Title: Schizosaccharomyces pombe Pre-mRNA-processing factor 31 (prp31) [O42904]

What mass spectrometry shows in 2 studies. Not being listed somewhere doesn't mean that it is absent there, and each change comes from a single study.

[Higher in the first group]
thiamine (5 h, slp1 repression) vs 0 h, in fission yeast p41-nmt1:slp1 cells grown in EMM: quantified only in 5 h thiamine (n=4)
thiamine (6 h, slp1 repression) vs 0 h, in fission yeast p41-nmt1:slp1 cells grown in EMM: quantified only in 6 h thiamine (n=4)
phosphate-free medium for 24 h vs before starvation, in Schizosaccharomyces pombe whole-cell lysates: 1.6×